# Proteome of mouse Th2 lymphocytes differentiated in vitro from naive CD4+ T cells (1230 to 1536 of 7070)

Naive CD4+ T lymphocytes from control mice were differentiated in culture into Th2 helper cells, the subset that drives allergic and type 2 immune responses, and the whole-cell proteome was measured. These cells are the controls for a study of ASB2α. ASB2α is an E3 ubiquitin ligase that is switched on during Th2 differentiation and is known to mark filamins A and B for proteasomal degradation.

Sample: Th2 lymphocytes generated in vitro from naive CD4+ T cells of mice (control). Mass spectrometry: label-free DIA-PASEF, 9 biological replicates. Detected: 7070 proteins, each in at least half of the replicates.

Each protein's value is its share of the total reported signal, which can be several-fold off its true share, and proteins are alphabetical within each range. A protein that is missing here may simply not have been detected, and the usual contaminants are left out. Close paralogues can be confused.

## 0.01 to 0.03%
Abi1
Acads
Aco1
Acot7
Acsl5
Adsl
Adss2
Akap13
Aldh16a1
Aldh2
Alkbh5
Alyref
Ankfy1
Anxa4
Anxa7
Ap2a2
Ap3b1
Apaf1
Apobec3
Apool
Aprt
Arhgap25
Arhgap30
Arpc4
Arpp19
Atad2
Atl3
Atp12a
Atp1a4
Atp5f1d
Atp5mg
Atpif1
Atxn10
Bag6
Bcap29
Bcat2
Bin1
Bms1
Brd3
Bri3bp
Calu
Capn2
Cbfb
Ccdc124
Ccdc25
Ccdc47
Cd2
Cd247
Cd28
Cd4
Cd48
Cdc5l
Cdc73
Cdk2
Cep55
Cers2
Chaf1b
Chchd3
Cherp
Chordc1
Ciapin1
Clasp2
Cluh
Cmtr1
Copg2
Cops5
Cpne1
Cpsf1
Cpsf6
Cstf3
Ctcf
Ctps2
Ctsb
Cul4a
Cwc22
Cybc1
Cyp51a1
Ddx18
Dglucy
Dhx36
Dnajb1
Dnajc10
Dnajc3
Dnajc9
Dnm3
Dpp4
Dut
Dynll1
Dynll2
Eefsec
Eif3f
Eif4g3
Elmo2
Emb
Emd
Eno2
Ep300
Epb41l2
Ergic1
Erp44
Esyt2
Etfb
Exosc10
Fam50a
Fau
Fis1
Fli1
Fmr1
Fxr1
Gapvd1
Gbf1
Gfm1
Gimap7
Gls
Gm21992
Gm2a
Gmip
Golga3
Golgb1
Gpd2
Gps1
Gusb
Hectd1
Hells
Hint1
Hmgb3
Hnrnpa0
Hnrnpdl
Hsd17b12
Hspa4l
Htt
Igf2bp3
Ilf2
Ilk
Inpp4b
Kdm3b
Lgals3bp
Lgals7
Lman1
Lrba
Lrrc59
Lrrc8c
Lsm12
Mad1l1
Man2b1
Map4k1
Mapk14
Marcks
Mbnl2
Mcmbp
Mcts1
Metap1
Mfap1a
Mia2
Mms19
Mrpl37
Mtdh
Napa
Ncbp1
Nckap1l
Ndufa12
Ndufs2
Ndufv1
Nifk
Nipbl
Nmral1
Nob1
Noc2l
Nomo1
Nploc4
Nudcd2
Nup160
Nup188
Nup35
Nup50
Oas3
Otub1
P4ha1
Pak3
Pbrm1
Pcca
Pcnp
Pcnt
Pcyt2
Pdcd5
Pdhb
Pes1
Pfkm
Pgm3
Phf5a
Pik3cd
Pkn1
Pml
Pmm2
Pnpt1
Pola1
Ppil4
Ppm1b
Ppp1r7
Ppp2ca
Ppp2r2a
Ppp2r5d
Ppp5c
Ppp6c
Ppp6r1
Ppp6r3
Pqbp1
Prf1
Prim1
Prkca
Prmt5
Prps1l1
Psma2
Psma3
Ptk2b
Ptpn11
Ptprcap
Pura
Pycr2
QNG1
Rab33b
Rab7a
Rad21
Rapgef6
Rbm26
Rbm27
Rbm28
Reep5
Rer1
Rfc2
Riox2
Rnf20
Rnmt
Rpa2
Rpf2
Rps28
Rps6ka5
Rrp9
Rtf1
S100a6
Sap18b
Sbno1
Sec22b
Sec23ip
Sec61b
Septin2
Septin6
Sf3a2
Sfxn1
Sipa1
Skic3
Slc16a1
Slc16a3
Slc25a11
Slc4a7
Slc7a5
Smarca2
Snrnp40
Snrpd3
Spag7
Srp19
Srpk2
Srsf5
Ssbp1
Stk24
Stk26
Stk3
Strbp
Stt3b
Stxbp2
Sumo3
Sympk
Syne3
Taf15
Taok3
Tbc1d15
Tbcb
Tbl1xr1
Themis
Timm44
Tmed2
Tmed5
Tmem43
Tnpo3
Twf2
Txlna
U2af1
Uap1
Ube2m
Ubxn1
Ubxn7
Usp25
Usp39
Usp47
Utp14a
Utp18
Utp6
Vcpip1
Vwa5a
Wdhd1
Wdr12
Wdr76
Wdr82
Xpo5
Ylpm1
Zc3h11a
Zfp638